BIN3 Bridging integrator 3, Homo sapiens

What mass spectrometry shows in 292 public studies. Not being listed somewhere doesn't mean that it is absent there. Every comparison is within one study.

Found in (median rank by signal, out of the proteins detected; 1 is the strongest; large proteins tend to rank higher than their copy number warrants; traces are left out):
- skin organoid epidermis	#1800 of 7100 (1 study)
- skin fibroblasts	#2000 of 6800 (2 studies, 1700 to 2200)
- stratum corneum	#1500 of 3500 (1 study)
- iPSC-derived endothelial cells	#2100 of 6700 (1 study)
- pericytes (Homo sapiens with Severe acute respiratory syndrome coronavirus 2)	#2100 of 6500 (1 study)
- pericytes (Homo sapiens with Human immunodeficiency virus 1 with Severe acute respiratory syndrome coronavirus 2)	#2100 of 6500 (1 study)
- KM12L4a cells	#2200 of 5600 (1 study)
- cholangiocytes	#2500 of 7500 (1 study)
- umbilical vein endothelial cells	#2300 of 6500 (1 study)
- pericytes	#2400 of 6500 (1 study)
- cancer cell lines	#2400 of 6600 (1 study)
- 143B cells	#2100 of 4500 (1 study)
- hTERT RPE-1 cells	#2600 of 7100 (3 studies, 1700 to 3700)
- Ramos cells	#2600 of 6800 (1 study)
- fibroblasts	#2600 of 6800 (3 studies, 2400 to 2800)
- lung tumor	#2700 of 6800 (2 studies, 410 to 4900)
- blood outgrowth endothelial cells	#2900 of 8300 (1 study)
- coronary artery endothelial cells	#2300 of 4800 (2 studies, 1400 to 3100)
- prostate cancer organoids	#2800 of 7100 (1 study)
- LM2 cells	#2900 of 7400 (1 study)
- fibroblasts (Homo sapiens with Murine respirovirus)	#2900 of 7300 (1 study)
- cancer-associated fibroblasts	#2800 of 6700 (2 studies, 2000 to 3600)
- Hs 578T cells	#2500 of 5500 (1 study)
- MelJuSo cells	#2800 of 6700 (1 study)
- lung endothelial cells	#3200 of 8500 (1 study)
- urothelial cells	#3000 of 7500 (1 study)
- urothelial cells (Homo sapiens with BK polyomavirus)	#3000 of 7500 (1 study)
- liver endothelial cells	#3200 of 8400 (1 study)
- OVCAR-8 cells	#2900 of 6600 (1 study)
- aortic endothelial cells	#3300 of 8600 (1 study)
- HMy2.C1R cells	#3100 of 7700 (1 study)
- H1299 cells	#3100 of 7500 (2 studies, 2800 to 3300)
- kidney endothelial cells	#3300 of 8500 (1 study)
- cardiac endothelial cells	#3300 of 8400 (1 study)
- renal proximal tubular epithelial cells (Homo sapiens with BK polyomavirus)	#3100 of 7500 (1 study)
- GSC456 glioblastoma stem cells	#3000 of 7000 (1 study)
- luminal progenitor cells	#2700 of 5800 (1 study)
- colon cancer cells	#2800 of 6100 (1 study)
- endothelial colony forming cells	#3300 of 8300 (1 study)
- EBC-1 cells	#3000 of 7100 (1 study)
- NCI-H660 cells	#3500 of 9500 (1 study)
- HFFF2 cells	#3000 of 6700 (1 study)
- 1BR3-hTERT cells	#3100 of 7400 (1 study)
- intestinal epithelial cell monolayers	#2700 of 5500 (1 study)
- renal proximal tubular epithelial cells	#3200 of 7500 (1 study)
- DU145 cells	#2900 of 6200 (2 studies, 2600 to 3200)
- PSN1 cells	#3500 of 8900 (1 study)
- BJ-5ta cells	#3000 of 6400 (1 study)
- brain endothelial cells	#3500 of 8500 (1 study)
- EGI-1 cells	#2900 of 5800 (1 study)
- temporal artery	#2500 of 4200 (1 study)
- exocrine pancreas	#3000 of 5800 (2 studies, 2200 to 3700)
- tumor	#3100 of 6200 (1 study)
- tear fluid	#2200 of 3200 (2 studies, 2100 to 2300)
- SUM159PT cells	#3100 of 6400 (1 study)
- CHME3 cells	#2400 of 3800 (1 study)
- brain organoids (Homo sapiens with Oropouche virus)	#2900 of 5200 (1 study)
- HFFF-TERT fibroblasts (Homo sapiens with Human betaherpesvirus 5)	#3100 of 6200 (1 study)
- MD55A3 cells	#3500 of 7700 (1 study)
- BT-549 cells	#3400 of 7200 (2 studies, 2900 to 3900)
- epidermis of skin equivalent	#2400 of 3700 (1 study)
- breast tumor	#3000 of 5700 (2 studies, 2500 to 3500)
- kidney tubular epithelial cells	#3900 of 9200 (1 study)
- T24 cells	#3500 of 7700 (2 studies, 2200 to 4900)
- gastric cancer cell lines	#3500 of 7500 (1 study)
- SK-MEL-147 cells	#3600 of 8000 (1 study)
- esophagus	#3100 of 5800 (3 studies, 2100 to 4100)
- pancreatic neuroendocrine neoplasm	#3400 of 7000 (1 study)
- hESC-derived organoids	#3400 of 7200 (1 study)
- A549 cells (Homo sapiens with Influenza A virus)	#3800 of 8600 (3 studies, 2500 to 5800)
- MDA-MB-231 cells	#3300 of 6400 (13 studies, middle half 2500 to 3500)
- lung microvascular endothelial cells	#2800 of 4600 (1 study)
- BT40 cells	#2800 of 4600 (1 study)
- glioblastoma cells	#3500 of 7200 (3 studies, 3400 to 3700)
- HFFF2 cells (Homo sapiens with Human betaherpesvirus 5)	#3400 of 6800 (1 study)
- pancreatic cancer cells	#3500 of 7000 (2 studies, 3300 to 3600)
- colorectal tumor	#3800 of 8000 (2 studies, 2800 to 4700)
- U-87 MG cells	#3700 of 7900 (2 studies, 2600 to 4800)
- MRC-5 cells (Homo sapiens with Simian adenovirus Y25 with Severe acute respiratory syndrome coronavirus 2)	#3200 of 5900 (1 study)
- MFM223 and MDA-MB-231 cells	#3500 of 6900 (1 study)
- pancreas	#3300 of 6300 (2 studies, 2400 to 4300)
- dermal microvascular endothelial cells	#3500 of 6700 (2 studies, 3100 to 3800)
- glioma stem cells	#3900 of 8500 (2 studies, 3400 to 4500)
- A375R cells	#3200 of 5600 (1 study)
- iPSC-derived retinal pigment epithelium	#3700 of 7600 (1 study)
- MRC-5 cells	#3300 of 5900 (1 study)
- bronchial epithelial cells (Homo sapiens with Severe acute respiratory syndrome-related coronavirus)	#3100 of 5400 (1 study)
- PC-3 cells	#3700 of 7600 (3 studies, 2900 to 4300)
- LNCaP cells	#4000 of 8800 (1 study)
- H441 cells	#3800 of 7700 (2 studies, 3600 to 3900)
- skin	#3100 of 5200 (1 study)
- enteroids	#3400 of 6300 (1 study)
- foreskin fibroblasts	#3700 of 7200 (1 study)
- mesenchymal stem cells	#3600 of 6800 (1 study)
- HUVEC	#3700 of 7500 (4 studies, 1500 to 4500)
- RPE1 cells	#3100 of 5100 (2 studies, 3000 to 3200)
- BLM cells	#3800 of 7700 (1 study)
- LPS141 cells	#3500 of 6600 (1 study)
- HaCaT cells (Homo sapiens with Human alphaherpesvirus 1)	#3300 of 5800 (1 study)
- bronchial epithelial cells (Homo sapiens with Severe acute respiratory syndrome coronavirus 2)	#3200 of 5400 (1 study)
- HCT116 cells	#3600 of 6700 (16 studies, middle half 3100 to 3900)
- sperm	#3100 of 5000 (1 study)
- prefrontal cortex	#4100 of 8500 (1 study)
- NALM-6 cells	#4000 of 8100 (1 study)
- HT-1080 cells	#4000 of 8200 (3 studies, 2400 to 4300)
- right atrium	#3200 of 5200 (1 study)
- ARPE-19 cells	#4000 of 8300 (1 study)
- VL-17A cells	#3500 of 6100 (1 study)
- intestinal organoid monolayers (Homo sapiens with microbial community)	#3600 of 6300 (1 study)
- U2OS cells	#4100 of 8000 (4 studies, 3300 to 4600)
- A549 cells (Homo sapiens with Severe acute respiratory syndrome coronavirus 2)	#3500 of 6000 (2 studies, 2500 to 4600)
- head and neck squamous cell carcinoma tumor	#4400 of 9200 (1 study)
- HaCaT cells	#3900 of 7100 (4 studies, 2700 to 5200)
- myocardium	#3600 of 6000 (1 study)
- LX-2 cells	#4000 of 7300 (2 studies, 3800 to 4200)
- MCF-7 cells	#3800 of 6900 (3 studies, 3200 to 5100)
- UM-UC-3 cells	#3300 of 5200 (1 study)
- A549 cells	#4200 of 7900 (11 studies, middle half 3400 to 4800)
- liver sinusoidal endothelial cells	#3900 of 6800 (1 study)
- fibroblasts (Homo sapiens with Human betaherpesvirus 5)	#3900 of 6900 (1 study)
- induced pluripotent stem cells	#4200 of 7900 (7 studies, 2500 to 5400)
- kidney tubulointerstitium	#3900 of 6800 (1 study)
- bronchial epithelial cells	#3500 of 5500 (1 study)
- LS180 cells	#5000 of 11000 (1 study)
- OE33 cells	#3500 of 5500 (1 study)
- MIA PaCa-2 cells	#3900 of 6800 (3 studies, 3900 to 4100)
- Flp-In 293 cells	#4200 of 7700 (1 study)
- brain microvascular endothelial cells	#3400 of 5100 (4 studies, 2800 to 4000)
- A375 cells	#3900 of 6800 (7 studies, 3400 to 4700)
- colon goblet cells	#3900 of 6800 (1 study)
- blood neutrophils	#3400 of 5000 (1 study)
- SNU-C5 cells (Homo sapiens with Escherichia coli)	#4600 of 9100 (1 study)
- HFFF-TERT fibroblasts (Homo sapiens with human cytomegalovirus)	#3700 of 5800 (1 study)
- neutrophils	#3400 of 5000 (1 study)
- KM12 cells	#4000 of 6700 (1 study)
- SW1463 cells	#4500 of 8600 (1 study)
- SNU-C5 cells	#4300 of 8000 (1 study)
- T47D cells	#4000 of 6900 (1 study)
- adrenal gland	#3900 of 6300 (1 study)
- iPSC-derived cardiomyocytes	#3900 of 6500 (3 studies, 1900 to 6200)
- lung	#4900 of 9800 (2 studies, 4200 to 5500)
- SW480 cells	#4400 of 7900 (5 studies, 2800 to 5600)
- midbrain organoids	#3900 of 6300 (1 study)
- HFFF-TERT fibroblasts (Homo sapiens with Vaccinia virus)	#4000 of 6500 (2 studies, 3800 to 4200)
- HFF-1 cells	#4000 of 6500 (2 studies, 2800 to 5200)
- brain	#4000 of 6300 (1 study)
- HFFF-TERT fibroblasts	#4000 of 6400 (2 studies, 3700 to 4200)
- iPSC-derived astrocytes (Homo sapiens with JC polyomavirus)	#4300 of 7600 (1 study)
- KM12SM cells	#4100 of 6700 (1 study)
- liver	#4400 of 7500 (2 studies, 4300 to 4400)
- HT-29 cells	#4600 of 8300 (4 studies, 3100 to 6300)
- EA.hy926 cells	#4500 of 7900 (2 studies, 3600 to 5300)
- LS1034 cells	#4500 of 7900 (1 study)
- Ishikawa cells	#4200 of 6800 (1 study)
- jejunal enteroids	#4100 of 6700 (1 study)
- embryoid bodies	#4300 of 7200 (1 study)
- transplanted colon organoids	#4200 of 6700 (1 study)
- HMC3 cells	#4600 of 8100 (2 studies, 4400 to 4800)
- QBI-293 cells	#4300 of 7000 (1 study)
- NCI-H1568 cells	#4300 of 7200 (1 study)
- K029A cells	#4200 of 6600 (1 study)
- retinal pigment epithelium	#4300 of 7100 (1 study)
- pancreatic islets	#4300 of 6900 (1 study)
- OCI-Ly1 cells	#4700 of 7900 (1 study)
- Calu-3 cells (Homo sapiens with Severe acute respiratory syndrome coronavirus 2)	#4600 of 7500 (2 studies, 4300 to 4800)
- HEK293 Flp-In cells	#4800 of 8400 (1 study)
- valve interstitial cells	#4600 of 7600 (1 study)
- colon organoids	#4600 of 7500 (1 study)
- NCI-H1975 cells	#4700 of 7900 (1 study)
- MDA-MB-468 cells	#5500 of 11000 (1 study)
- Huh7 cells	#5000 of 9000 (4 studies, 2400 to 6400)
- 1321N1 cells	#5500 of 11000 (1 study)
- A431 cells	#4800 of 8000 (2 studies, 4700 to 4900)
- KM12C cells	#4400 of 6800 (1 study)
- Panc-1 cells	#4900 of 8400 (3 studies, 150 to 5900)
- SW620 cells	#4800 of 7900 (1 study)
- mesangial cells	#4500 of 6800 (1 study)
- GP2d cells	#4200 of 6200 (1 study)
- NCI-H2030 cells	#4300 of 6200 (1 study)
- OECM-1 cells	#4500 of 6700 (1 study)
- organotypic epidermis	#4500 of 6700 (1 study)
- colorectal cancer organoids	#4300 of 6200 (1 study)
- synovial membrane	#4600 of 7000 (1 study)
- MEL202 R625G-DEG cells	#4900 of 7900 (1 study)
- breast	#4700 of 7300 (1 study)
- SNU-423 cells	#4500 of 6600 (1 study)
- jejunal mucosa	#4500 of 6400 (1 study)
- embryonic stem cells	#5400 of 9300 (2 studies, 5300 to 5500)
- HAP1 cells	#5100 of 8000 (4 studies, 3400 to 5900)
- HEK293T cells	#5000 of 7700 (6 studies, 2900 to 6900)
- DAOY cells	#4800 of 7000 (1 study)
- WM239A cells	#4900 of 7200 (1 study)
- T-ALL cells	#5000 of 7500 (1 study)
- RKO cells	#4900 of 7000 (1 study)
- GAMG cells	#5000 of 7400 (1 study)
- articular chondrocytes	#5000 of 7200 (1 study)
- K562 cells	#5400 of 8300 (2 studies, 5100 to 5600)
- DLD-1 cells	#5700 of 9300 (2 studies, 5400 to 5900)
- HEK293 cells	#5600 of 9000 (4 studies, 5300 to 6400)
- SK-MEL-2 cells	#5300 of 8000 (1 study)
- SEM cells	#5400 of 8100 (1 study)
- cultured cancer cells	#5500 of 8300 (1 study)
- Jurkat cells	#5400 of 8100 (4 studies, 4900 to 5800)
- T-REx-293 cells	#5700 of 8900 (1 study)
- SH-SY5Y cells	#5800 of 9000 (4 studies, 3600 to 6300)
- prostate cancer cells	#6000 of 9600 (1 study)
- SK-MEL-28 cells	#6400 of 11000 (1 study)
- Flp-In T-REx 293 cells	#5800 of 8300 (1 study)
- trophectoderm-like cells	#6000 of 8600 (1 study)

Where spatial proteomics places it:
- cytosol	NCI-H1568 cells, NCI-H2009 cells, HEK293 cells, SGBS preadipocytes
- cytosol, including cytoskeleton	HCC827 cells, MCF7 cells

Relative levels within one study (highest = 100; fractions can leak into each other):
- BT-549 cells 100, MCF7 cells 57, HCC1569 cells 54, HCC1937 cells 50, down to LCC2 cells 37
- HCC1419 cells 100, SUM149PT cells 82, MCF7 cells 75, CAL-51 cells 70, down to BT-20 cells 53
- BT-549 cells 100, MDA-MB-231 cells 95, MDA-MB-468 cells 72, SUM185PE cells 71, down to HCC2157 cells 43
- foreskin fibroblasts 100, embryoid bodies 65, embryonic stem cells 50
- foreskin fibroblasts 100, embryoid bodies 77, embryonic stem cells 43
- RPMI-7951 cells 100, A375 cells 29, SK-MEL-3 cells 16, SH-4 cells 13, down to G-361 cells 10
- COG-LL-356h cells 100, HPB-ALL cells 92, MN-60 cells 85, 380 cells 80, down to MOLT-16 cells 32
- HUVEC 100, iPSC-derived endothelial cells 55, induced pluripotent stem cells 18
- SK-N-AS cells 100, CAL-33 cells 38, Jurkat cells 25, HEK293T cells 19
- HLE cells 100, HLF cells 77, SNU-387 cells 74, PH5CH hepatocytes 52, down to Hep3B cells 11
- SK-MEL-147 cells 100, NCI-H2030 cells 94, BLM cells 88, A431 cells 55, down to K562 cells 25
- PH5CH-LTm cells 100, HLE cells 94, PH5CM-LTb1 cells 77, HLF cells 72, down to Hep3B cells 10

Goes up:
- EBV infection (28 days) vs uninfected — primary B cells isolated from human peripheral blood and cultured — 1.5-fold (n=3)
- 7 days storage vs immediate processing, citrate tube — large extracellular vesicles isolated from blood plasma of healthy adults — quantified only in Citrate 7 d (n=3)
- embryoid body differentiation vs undifferentiated stem cells — embryoid bodies differentiated from human HS980 embryonic stem cells vs human HS980 embryonic stem cells — 1.8-fold (n=3)
- orthochromatic stage vs polychromatophilic stage — FACS-sorted erythroid cells from in vitro differentiation of human CD34+ hematopoietic stem and progenitor cells — 1.8-fold (n=4)
- neoplastic parenchyma vs histologically healthy acinar parenchyma — microdissected parenchymal regions of pancreas from pancreatic ductal adenocarcinoma patients — 2.8-fold (n=9)
- YRDC knockdown vs control knockdown, both in high threonine medium — human GSC456 glioblastoma stem cells — 1.5-fold (n=4)
- auxin-induced UPF1 depletion (24 h) vs DMSO — human HCT116 cells with auxin-inducible degron-tagged UPF1 — 1.5-fold (n=4)
- chronic heat stress 39 °C for 4 days vs 37 °C, Hsp90β knockout — human HEK293T cells — 1.6-fold (n=3)
- HNF4A DNA-binding domain deletion vs wild type, at day 9 — hepatic progenitor cells (day 9 of differentiation) derived from human embryonic stem cells — 1.6-fold (n=4)
- day 2 vs day 0 of neuronal differentiation — H9 human embryonic stem cells differentiating into induced neurons by NGN2 induction — 1.8-fold (n=2)
- day 4 vs day 0 of neuronal differentiation — H9 human embryonic stem cells differentiating into induced neurons by NGN2 induction — 2.1-fold (n=2)
- day 6 vs day 0 of neuronal differentiation — H9 human embryonic stem cells differentiating into induced neurons by NGN2 induction — 1.8-fold (n=2)
- day 8 vs day 0 of neuronal differentiation — H9 human embryonic stem cells differentiating into induced neurons by NGN2 induction — 1.6-fold (n=2)
- day 10 vs day 0 of neuronal differentiation — H9 human embryonic stem cells differentiating into induced neurons by NGN2 induction — 1.4-fold (n=2)
- iPSC-derived endothelial cells (day 21) vs undifferentiated iPSCs — human iPSC-derived endothelial cells vs human induced pluripotent stem cells — 3.2-fold (n=3)
- day 17 of differentiation vs day 0 — human induced pluripotent stem cells differentiated into keratinocytes in culture — 1.8-fold (n=5)
- day 7 of differentiation vs day 0 iPSCs — human Ff-I01 iPSCs differentiated into hepatocyte-like cells in 2D culture — 1.6-fold (n=3)
- day 9 of differentiation vs day 0 iPSCs — human Ff-I01 iPSCs differentiated into hepatocyte-like cells in 2D culture — 2.4-fold (n=3)
- day 11 of differentiation vs day 0 iPSCs — human Ff-I01 iPSCs differentiated into hepatocyte-like cells in 2D culture — 2.7-fold (n=3)
- day 13 of differentiation vs day 0 iPSCs — human Ff-I01 iPSCs differentiated into hepatocyte-like cells in 2D culture — 1.8-fold (n=3)
- chronic BRAF-inhibitor resistant vs parental, both DMSO-treated — human K029A melanoma cells — 3.6-fold (n=3)
- differentiation day 4 (96 h) vs proliferating myoblasts (day -1) — immortalized human KM155C25 skeletal muscle satellite cells — 1.6-fold (n=3)
- 10 nM R1881 vs ethanol vehicle — human LNCaP cells grown in charcoal-stripped serum medium — 1.6-fold (n=3)
- 3T3-L1A-derived extracellular vesicles (2 µg/ml, 48 h) vs untreated — human MCF-7 breast cancer cells — 2.3-fold (n=9)
- MDA-MB-231 triple-negative breast cancer cells vs non-tumorigenic MCF-10A cells — human MDA-MB-231 breast cancer cells vs human MCF-10A breast epithelial cells — 3.1-fold (n=9)
- FT671 vs DMSO, undifferentiated — human SH-SY5Y neuroblastoma cells — quantified only in Undiff FT671 (n=3)
- Pladienolide B (1.5 nM, 48 h) vs untreated — human SW620 colorectal adenocarcinoma cells — 1.5-fold (n=3)
- prostratin vs untreated — human U1 promonocytic cells latently infected with HIV-1 — 1.3-fold (n=3)
- prostratin vs untreated — human U937 promonocytic cells — 1.3-fold (n=3)
- DON plus prostratin vs untreated — human U937 promonocytic cells — 1.3-fold (n=3)

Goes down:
- invasive carcinoma vs FOXJ1-negative epithelium — laser-microdissected epithelial cells from human fallopian tube lesions and high-grade serous carcinoma — 2.3-fold (n=6)
- 5 µM FRB44 vs untreated — patient-derived GNS166 glioma stem cells cultured as adherent neural stem cell cultures — 1.6-fold (n=4)
- gefitinib-resistant HCC827/GR vs parental HCC827 — human HCC827 lung adenocarcinoma cells — quantified only in HCC827 parental (n=3)
- iPSC 201B7 vs parental dermal fibroblasts — human induced pluripotent stem cells 201B7 vs human dermal fibroblasts HDF1388 in culture — 2.5-fold (n=3)
- day 7 of neuronal differentiation vs undifferentiated iPSCs — human KOLF2.1J iPSCs differentiated into neurons in culture — 1.8-fold (n=5)
- day 10 of neuronal differentiation vs undifferentiated iPSCs — human KOLF2.1J iPSCs differentiated into neurons in culture — 2-fold (n=5)
- day 14 of neuronal differentiation vs undifferentiated iPSCs — human KOLF2.1J iPSCs differentiated into neurons in culture — 2.2-fold (n=5)
- day 21 of neuronal differentiation vs undifferentiated iPSCs — human KOLF2.1J iPSCs differentiated into neurons in culture — 2.9-fold (n=5)
- day 28 of neuronal differentiation vs undifferentiated iPSCs — human KOLF2.1J iPSCs differentiated into neurons in culture — 2-fold (n=5)
- pitavastatin (24 h) vs DMSO, in BRAF-inhibitor resistant cells — human K029A melanoma cells — 1.5-fold (n=3)
- LNCaP prostate cancer cells vs benign RWPE-1 cells, both in MEM — human LNCaP prostate cancer cells vs human RWPE-1 benign prostate epithelial cells — 1.7-fold (n=3)
- STARD7 shRNA knockdown vs control shRNA — human MCF7 breast cancer cells — 2.1-fold (n=3)
- long-term estrogen-deprived (LTED) vs parental, both serum-starved and unstimulated — human MCF7 breast cancer cells — quantified only in parental 0 min (n=3)
- radioresistant OE33R vs parental radiosensitive OE33P — human OE33 oesophageal adenocarcinoma cells — 1.7-fold (n=4)
- sotorasib (3 days) vs DMSO — human pancreatic ductal adenocarcinoma cells — 1.7-fold (n=3)
- 500 nM brequinar (7 days) vs DMSO — human PaTu-8902 pancreatic cancer cells — 1.7-fold (n=3)
- 5 uM brequinar (7 days) vs DMSO — human PaTu-8902 pancreatic cancer cells — 2.2-fold (n=3)
- 5 uM brequinar (24 h) vs DMSO — human PaTu-8988T pancreatic cancer cells — 1.4-fold (n=3)
- signet ring carcinoma cells vs non-cancerous epithelial cells — laser-microdissected cells from formalin-fixed prostate tissue of a patient with signet ring cell carcinoma — 3.2-fold (n=3)
- day 8 vs day 0 of neuronal induction, 3D culture — human ReNcell neural stem cells differentiated into neurons — 1.4-fold (n=2)
- day 18 vs day 0 of neuronal induction, 3D culture — human ReNcell neural stem cells differentiated into neurons — 1.7-fold (n=2)
- rosiglitazone vs DMSO (8 days) — in vitro differentiated human SGBS adipocytes — 1.5-fold (n=3)
- MVA infection (4 h) vs mock-infected (4 h) — PMA-differentiated human THP-1 macrophages — 1.9-fold (n=2)
- MVA infection (12 h) vs mock-infected (12 h) — PMA-differentiated human THP-1 macrophages — 2.1-fold (n=2)
- MVA infection with cytosine arabinoside (12 h) vs mock-infected (12 h) — PMA-differentiated human THP-1 macrophages — 2-fold (n=2)
- heat-inactivated MVA (12 h) vs mock-infected (12 h) — PMA-differentiated human THP-1 macrophages — 1.4-fold (n=2)

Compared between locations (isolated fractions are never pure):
- fibroblasts vs iPSCs — Homo sapiens — 1.7-fold higher (n=3)
- foreskin fibroblasts vs H9 embryonic stem cells — Homo sapiens — 2-fold higher (n=3)
- foreskin fibroblasts vs HS980 embryonic stem cells — Homo sapiens — 2.3-fold higher (n=3)
- immortalized HCMEC/D3 cells vs primary HBMVEC — Homo sapiens — 2.1-fold lower (n=3)
- HepG2 cells vs PH5CH hepatocytes — Homo sapiens — 3.6-fold lower (n=3)
- HUVECs vs iPSCs — Homo sapiens — 5.6-fold higher (n=3)

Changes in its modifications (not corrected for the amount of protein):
- K57 GlyGly(K) remnant of ubiquitin and ISG15 conjugation (Q9NQY0): ISG15 knockdown vs control — lipid droplets isolated from oleic acid-treated, Mycobacterium tuberculosis-infected human THP-1 macrophages — quantified only in Control (n=3)